5571267, Uncharacterized protein in Aedes aegypti

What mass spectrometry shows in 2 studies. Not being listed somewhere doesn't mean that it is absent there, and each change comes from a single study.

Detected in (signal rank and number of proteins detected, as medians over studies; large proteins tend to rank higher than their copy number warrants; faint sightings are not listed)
- Aag-2 cells (Aedes aegypti with Chikungunya virus) — no. 820 of 1300 (1 study)
- midgut — no. 1400 of 2900 (1 study)
- Aag-2 cells — no. 970 of 1400 (1 study)